Hex2Cer 42:1;O2

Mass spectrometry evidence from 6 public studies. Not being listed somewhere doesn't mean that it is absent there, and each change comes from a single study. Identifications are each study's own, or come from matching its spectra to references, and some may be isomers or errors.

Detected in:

A375 cells (Homo sapiens) | 1 study
RCC4 cells (Homo sapiens) | 1 study
brown adipose tissue (Mus musculus) | 1 study
eye (Mus musculus) | 1 study
kidney (Mus musculus) | 1 study
liver (Mus musculus) | 1 study
hippocampus (Rattus norvegicus) | 1 study

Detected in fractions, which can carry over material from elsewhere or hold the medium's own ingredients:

skeletal muscle, mitochondria (Mus musculus) | 1 study

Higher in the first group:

vemurafenib-resistant vs parental, in human A375 melanoma cells: 3.2× (n=4)

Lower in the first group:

ranolazine vs no ranolazine, in vemurafenib-resistant cells, in human A375 melanoma cells: 6.5× (n=4)